**Equus caballus Sperm associated antigen 9 (SPAG9)**

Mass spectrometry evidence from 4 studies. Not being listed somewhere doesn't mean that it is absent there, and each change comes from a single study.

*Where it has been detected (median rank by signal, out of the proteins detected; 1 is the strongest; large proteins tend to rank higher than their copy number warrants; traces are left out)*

- myofibroblasts — rank 760 of 3200 (1 study)
- left ventricle — rank 1600 of 4500 (1 study)
- right atrium — rank 1600 of 4800 (1 study)
- right ventricle — rank 1600 of 4600 (1 study)
- left atrium — rank 1600 of 4500 (1 study)
- articular cartilage — rank 1800 of 3000 (1 study)
- superficial digital flexor tendon — rank 2400 of 4600 (1 study)
- common digital extensor tendon — rank 2400 of 3800 (1 study)
- deep digital flexor tendon — rank 2500 of 3900 (1 study)